Title: Fecal lipids of C57BL/6 mice colonized with Altered Schaedler Flora compared with germ-free mice (C8 positive-mode LC-MS)

Fecal pellets from adult C57BL/6 mice carrying the Altered Schaedler Flora, a defined eight-strain bacterial community, were compared with pellets from germ-free mice. Both groups include female and male cages. Lipids were profiled by untargeted C8 reversed-phase LC-MS in positive ion mode.

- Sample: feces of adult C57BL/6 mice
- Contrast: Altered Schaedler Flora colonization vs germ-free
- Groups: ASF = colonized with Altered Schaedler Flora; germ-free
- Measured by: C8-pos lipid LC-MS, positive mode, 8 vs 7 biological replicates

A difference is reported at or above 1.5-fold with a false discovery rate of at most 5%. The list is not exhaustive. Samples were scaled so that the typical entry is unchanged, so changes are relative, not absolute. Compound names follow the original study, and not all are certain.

Of 335 compounds tested, 7 were higher and none lower in “ASF” than in “germ-free”.

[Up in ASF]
molecule	fold_change	same_direction_in
PE 34:3	48x	8/8
PE 34:2	16x	8/8
DG 30:2	14x	8/8
PE P-32:0	10x	8/8
PE 32:0	8.9x	8/8
PE 32:1	4.9x	8/8
PE 34:1	3.1x	8/8

All changes are increases, dominated by phosphatidylethanolamines with 32 or 34 carbons across their two acyl chains. Phosphatidylethanolamine is a major phospholipid of many bacterial membranes, so these species probably come from the colonizing bacteria themselves. SPF feces show a weaker version of the same increase.